# Gallus gallus CIAO1 (Probable cytosolic iron-sulfur protein assembly protein CIAO1)

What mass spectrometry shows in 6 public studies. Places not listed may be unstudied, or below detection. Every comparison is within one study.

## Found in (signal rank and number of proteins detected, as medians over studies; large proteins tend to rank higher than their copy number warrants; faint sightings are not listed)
• bursa of Fabricius (Gallus gallus with Reticuloendotheliosis virus)	no. 2000 of 5600 (1 study)
• liver	no. 2100 of 5300 (1 study)
• DT40 cells	no. 1900 of 4100 (1 study)
• brain	no. 3000 of 6300 (1 study)
• chondrogenic micromass culture	no. 3200 of 5900 (1 study)
• midbrain	no. 3200 of 5800 (1 study)

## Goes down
• day 6 vs day 1 of chondrogenic culture [chondrogenic micromass cultures from chicken embryonic limb bud chondroprogenitor cells]: 1.7x (n=3)